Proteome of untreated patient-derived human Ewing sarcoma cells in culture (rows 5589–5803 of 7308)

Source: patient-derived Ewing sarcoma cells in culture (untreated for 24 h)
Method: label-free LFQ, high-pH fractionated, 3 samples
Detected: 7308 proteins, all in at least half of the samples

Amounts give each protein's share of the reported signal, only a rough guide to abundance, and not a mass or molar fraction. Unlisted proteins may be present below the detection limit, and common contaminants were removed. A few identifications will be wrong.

rank	gene	description	amount (ppm)
5589	NFRKB	Nuclear factor related to kappa-B-binding protein	4.7
5590	CMTR2	Cap-specific mRNA (nucleoside-2'-O-)-methyltransferase 2	4.7
5591	SLIT1	Slit homolog 1 protein	4.7
5592	FANCD2	Fanconi anemia group D2 protein	4.7
5593	JMJD1C	Probable JmjC domain-containing histone demethylation protein 2C	4.7
5594	NT5C3B	7-methylguanosine phosphate-specific 5'-nucleotidase	4.7
5595	TSPAN4	Tetraspanin-4	4.7
5596	HOXD13	Homeobox protein Hox-D13	4.7
5597	CEP170B	Centrosomal protein of 170 kDa protein B	4.6
5598	MTERF3	Transcription termination factor 3, mitochondrial	4.6
5599	AGRN	Agrin	4.6
5600	HYCC1	Hyccin	4.6
5601	JAM3	Junctional adhesion molecule C	4.6
5602	YIF1B	Protein YIF1B	4.6
5603	FTSJ1	tRNA (cytidine(32)/guanosine(34)-2'-O)-methyltransferase	4.6
5604	CRBN	Protein cereblon	4.6
5605	THAP4	Peroxynitrite isomerase THAP4	4.6
5606	ANAPC16	Anaphase-promoting complex subunit 16	4.6
5607	PPP2R2D	Serine/threonine-protein phosphatase 2A 55 kDa regulatory subunit B delta isoform	4.6
5608	DICER1	Endoribonuclease Dicer	4.6
5609	DACT2	Dapper homolog 2	4.6
5610	GPAT4	Glycerol-3-phosphate acyltransferase 4	4.6
5611	MOB3A	MOB kinase activator 3A	4.6
5612	UCK2	Uridine-cytidine kinase 2	4.6
5613	EVI5	Ecotropic viral integration site 5 protein homolog	4.6
5614	RPP38	Ribonuclease P protein subunit p38	4.6
5615	PASK	PAS domain-containing serine/threonine-protein kinase	4.6
5616	DLG3	Disks large homolog 3	4.6
5617	PANK2	Pantothenate kinase 2, mitochondrial	4.6
5618	NSL1	Kinetochore-associated protein NSL1 homolog	4.6
5619	RAD1	Cell cycle checkpoint protein RAD1	4.6
5620	ARHGEF40	Rho guanine nucleotide exchange factor 40	4.6
5621	POM121	Nuclear envelope pore membrane protein POM 121	4.6
5622	STIM2	Stromal interaction molecule 2	4.5
5623	CSNK1G2	Casein kinase I isoform gamma-2	4.5
5624	RFX5	DNA-binding protein RFX5	4.5
5625	KIF18B	Kinesin-like protein KIF18B	4.5
5626	ITPR1	Inositol 1,4,5-trisphosphate-gated calcium channel ITPR1	4.5
5627	FGFR1	Fibroblast growth factor receptor 1	4.5
5628	AVEN	Cell death regulator Aven	4.5
5629	POLR2K	DNA-directed RNA polymerases I, II, and III subunit RPABC4	4.5
5630	STAG1	Cohesin subunit SA-1	4.5
5631	MACO1	Macoilin	4.5
5632	ARRB2	Beta-arrestin-2	4.5
5633	ADGRA3	Adhesion G protein-coupled receptor A3	4.5
5634	BRMS1	Breast cancer metastasis-suppressor 1	4.5
5635	AMOTL1	Angiomotin-like protein 1	4.5
5636	DCAF10	DDB1- and CUL4-associated factor 10	4.5
5637	WDR45	WD repeat domain phosphoinositide-interacting protein 4	4.5
5638	C18orf32	UPF0729 protein C18orf32	4.5
5639	ATAD3B	ATPase family AAA domain-containing protein 3B	4.5
5640	POLG2	DNA polymerase subunit gamma-2	4.5
5641	RAB27B	Ras-related protein Rab-27B	4.5
5642	PIAS2	E3 SUMO-protein ligase PIAS2	4.5
5643	OVCA2	Esterase OVCA2	4.5
5644	LEF1	Lymphoid enhancer-binding factor 1	4.5
5645	CDC25C	M-phase inducer phosphatase 3	4.4
5646	CLIP3	CAP-Gly domain-containing linker protein 3	4.4
5647	WDCP	WD repeat and coiled-coil-containing protein	4.4
5648	ZNF787	Zinc finger protein 787	4.4
5649	MCL1	Induced myeloid leukemia cell differentiation protein Mcl-1	4.4
5650	SLC9A6	Sodium/hydrogen exchanger 6	4.4
5651	BAK1	Bcl-2 homologous antagonist/killer	4.4
5652	ATXN3	Ataxin-3	4.4
5653	BNIP1	Vesicle transport protein SEC20	4.4
5654	POGK	Pogo transposable element with KRAB domain	4.4
5655	GPX8	Probable glutathione peroxidase 8	4.4
5656	IBTK	Inhibitor of Bruton tyrosine kinase	4.4
5657	SLC38A10	Solute carrier family 38 member 10	4.4
5658	MED19	Mediator of RNA polymerase II transcription subunit 19	4.4
5659	RRP36	Ribosomal RNA processing protein 36 homolog	4.4
5660	SLMAP	Sarcolemmal membrane-associated protein	4.4
5661	POLE2	DNA polymerase epsilon subunit 2	4.4
5662	PICK1	PRKCA-binding protein	4.4
5663	ZNF830	Zinc finger protein 830	4.4
5664	MRPL32	Large ribosomal subunit protein bL32m	4.4
5665	ANO10	Anoctamin-10	4.4
5666	DHX34	Probable ATP-dependent RNA helicase DHX34	4.4
5667	LENG1	Leukocyte receptor cluster member 1	4.4
5668	EHD4	EH domain-containing protein 4	4.4
5669	EDRF1	Erythroid differentiation-related factor 1	4.4
5670	YIPF6	Protein YIPF6	4.4
5671	FAM193A	Protein FAM193A	4.4
5672	BICRA	BRD4-interacting chromatin-remodeling complex-associated protein	4.4
5673	SLC39A1	Zinc transporter ZIP1	4.3
5674	FBXO21	F-box only protein 21	4.3
5675	RAB24	Ras-related protein Rab-24	4.3
5676	STX3	Syntaxin-3	4.3
5677	TRIM16	Tripartite motif-containing protein 16	4.3
5678	KDM4B	Lysine-specific demethylase 4B	4.3
5679	TANK	TRAF family member-associated NF-kappa-B activator	4.3
5680	STX18	Syntaxin-18	4.3
5681	DPM3	Dolichol-phosphate mannosyltransferase subunit 3	4.3
5682	CDCA2	Cell division cycle-associated protein 2	4.3
5683	ALKBH2	DNA oxidative demethylase ALKBH2	4.3
5684	PSMC3IP	Homologous-pairing protein 2 homolog	4.3
5685	DDX60	Probable ATP-dependent RNA helicase DDX60	4.3
5686	SNRNP27	U4/U6.U5 small nuclear ribonucleoprotein 27 kDa protein	4.3
5687	CINP	Cyclin-dependent kinase 2-interacting protein	4.3
5688	EXTL2	Exostosin-like 2	4.3
5689	OSBPL5	Oxysterol-binding protein-related protein 5	4.3
5690	HUS1	Checkpoint protein HUS1	4.3
5691	SIRT3	NAD-dependent protein deacetylase sirtuin-3, mitochondrial	4.3
5692	LYRM4	LYR motif-containing protein 4	4.3
5693	CDAN1	Codanin-1	4.3
5694	CXorf38	Uncharacterized protein CXorf38	4.3
5695	MICU1	Calcium uptake protein 1, mitochondrial	4.3
5696	FMNL3	Formin-like protein 3	4.3
5697	UVRAG	UV radiation resistance-associated gene protein	4.3
5698	FLCN	Folliculin	4.3
5699	ZNF629	Zinc finger protein 629	4.3
5700	KANSL3	KAT8 regulatory NSL complex subunit 3	4.3
5701	IFT22	Intraflagellar transport protein 22 homolog	4.3
5702	HMG20B	SWI/SNF-related matrix-associated actin-dependent regulator of chromatin subfamily E member 1-related	4.3
5703	GDAP2	Ganglioside-induced differentiation-associated protein 2	4.3
5704	PCBD2	Pterin-4-alpha-carbinolamine dehydratase 2	4.3
5705	TAF6L	TAF6-like RNA polymerase II p300/CBP-associated factor-associated factor 65 kDa subunit 6L	4.3
5706	UCK1	Uridine-cytidine kinase 1	4.2
5707	TAF5L	TAF5-like RNA polymerase II p300/CBP-associated factor-associated factor 65 kDa subunit 5L	4.2
5708	DEGS1	Sphingolipid delta(4)-desaturase DES1	4.2
5709	TCF3	Transcription factor E2-alpha	4.2
5710	MED31	Mediator of RNA polymerase II transcription subunit 31	4.2
5711	CDCA5	Sororin	4.2
5712	CCDC85C	Coiled-coil domain-containing protein 85C	4.2
5713	CNTRL	Centriolin	4.2
5714	MBOAT2	Membrane-bound glycerophospholipid O-acyltransferase 2	4.2
5715	ZNHIT6	Box C/D snoRNA protein 1	4.2
5716	LIMD1	LIM domain-containing protein 1	4.2
5717	ASAP3	Arf-GAP with SH3 domain, ANK repeat and PH domain-containing protein 3	4.2
5718	PPP3CB	Serine/threonine-protein phosphatase 2B catalytic subunit beta isoform	4.2
5719	UBE2G1	Ubiquitin-conjugating enzyme E2 G1	4.2
5720	ELP5	Elongator complex protein 5	4.2
5721	KDM1B	Lysine-specific histone demethylase 2	4.2
5722	CDCA8	Borealin	4.2
5723	CHD6	Chromodomain-helicase-DNA-binding protein 6	4.2
5724	PODXL2	Podocalyxin-like protein 2	4.2
5725	MLLT1	Protein ENL	4.2
5726	BRMS1L	Breast cancer metastasis-suppressor 1-like protein	4.2
5727	TMEM209	Transmembrane protein 209	4.2
5728	BPGM	Bisphosphoglycerate mutase	4.2
5729	ENGASE	Cytosolic endo-beta-N-acetylglucosaminidase	4.2
5730	DSN1	Kinetochore-associated protein DSN1 homolog	4.2
5731	LRFN5	Leucine-rich repeat and fibronectin type-III domain-containing protein 5	4.1
5732	PRR3	Proline-rich protein 3	4.1
5733	AK4	Adenylate kinase 4, mitochondrial	4.1
5734	TRIM38	E3 ubiquitin-protein ligase TRIM38	4.1
5735	CDH8	Cadherin-8	4.1
5736	LRP4	Low-density lipoprotein receptor-related protein 4	4.1
5737	TMEM222	Transmembrane protein 222	4.1
5738	ARPIN	Arpin	4.1
5739	COMMD7	COMM domain-containing protein 7	4.1
5740	GINS1	DNA replication complex GINS protein PSF1	4.1
5741	HFE	Hereditary hemochromatosis protein	4.1
5742	AFF4	AF4/FMR2 family member 4	4.1
5743	STXBP5	Syntaxin-binding protein 5	4.1
5744	FCSK	L-fucose kinase	4.1
5745	GPS2	G protein pathway suppressor 2	4.1
5746	ARHGAP21	Rho GTPase-activating protein 21	4.1
5747	CXXC1	CXXC-type zinc finger protein 1	4.1
5748	EMC4	ER membrane protein complex subunit 4	4.1
5749	JOSD1	Josephin-1	4.1
5750	SOX11	Transcription factor SOX-11	4.1
5751	MRPS11	Small ribosomal subunit protein uS11m	4.1
5752	KDM5A	Lysine-specific demethylase 5A	4.1
5753	UBE2A	Ubiquitin-conjugating enzyme E2 A	4.1
5754	CACHD1	VWFA and cache domain-containing protein 1	4.1
5755	ORMDL2	ORM1-like protein 2	4.1
5756	PPOX	Protoporphyrinogen oxidase	4.1
5757	FNDC3B	Fibronectin type III domain-containing protein 3B	4.1
5758	RNF113A	E3 ubiquitin-protein ligase RNF113A	4.1
5759	QSOX1	Sulfhydryl oxidase 1	4.1
5760	LARP6	La-related protein 6	4.1
5761	RPF1	Ribosome production factor 1	4
5762	RRN3	RNA polymerase I-specific transcription initiation factor RRN3	4
5763	MAP2K4	Dual specificity mitogen-activated protein kinase kinase 4	4
5764	DHRS7B	Dehydrogenase/reductase SDR family member 7B	4
5765	TDRKH	Tudor and KH domain-containing protein	4
5766	IFT52	Intraflagellar transport protein 52 homolog	4
5767	TIMM22	Mitochondrial import inner membrane translocase subunit Tim22	4
5768	DCBLD2	Discoidin, CUB and LCCL domain-containing protein 2	4
5769	BRF1	Transcription factor IIIB 90 kDa subunit	4
5770	ZNF512	Zinc finger protein 512	4
5771	GMNN	Geminin	4
5772	GALNT11	Polypeptide N-acetylgalactosaminyltransferase 11	4
5773	MYO1E	Unconventional myosin-Ie	4
5774	KCTD17	BTB/POZ domain-containing protein KCTD17	4
5775	UBE2J2	Ubiquitin-conjugating enzyme E2 J2	4
5776	KATNA1	Katanin p60 ATPase-containing subunit A1	4
5777	ADAM15	Disintegrin and metalloproteinase domain-containing protein 15	4
5778	SNF8	Vacuolar-sorting protein SNF8	4
5779	RAB3IP	Rab-3A-interacting protein	4
5780	SEPSECS	O-phosphoseryl-tRNA(Sec) selenium transferase	4
5781	CENPO	Centromere protein O	4
5782	EFNB1	Ephrin-B1	4
5783	CHAC2	Glutathione-specific gamma-glutamylcyclotransferase 2	4
5784	SMURF2	E3 ubiquitin-protein ligase SMURF2	4
5785	PCDHB14	Protocadherin beta-14	4
5786	CCDC127	Coiled-coil domain-containing protein 127	4
5787	TUFT1	Tuftelin	4
5788	GNPTG	N-acetylglucosamine-1-phosphotransferase subunit gamma	4
5789	IFT56	Intraflagellar transport protein 56	4
5790	IFT88	Intraflagellar transport protein 88 homolog	3.9
5791	ATP9B	Probable phospholipid-transporting ATPase IIB	3.9
5792	KANSL2	KAT8 regulatory NSL complex subunit 2	3.9
5793	DPY19L1	Protein C-mannosyl-transferase DPY19L1	3.9
5794	ASXL1	Polycomb group protein ASXL1	3.9
5795	IFIH1	Interferon-induced helicase C domain-containing protein 1	3.9
5796	ABHD3	Phospholipase ABHD3	3.9
5797	USP40	Ubiquitin carboxyl-terminal hydrolase 40	3.9
5798	TICRR	Treslin	3.9
5799	NPRL3	GATOR1 complex protein NPRL3	3.9
5800	EMC3	ER membrane protein complex subunit 3	3.9
5801	METTL9	Protein-L-histidine N-pros-methyltransferase	3.9
5802	POLR2L	DNA-directed RNA polymerases I, II, and III subunit RPABC5	3.9
5803	GABRB3	Gamma-aminobutyric acid receptor subunit beta-3	3.9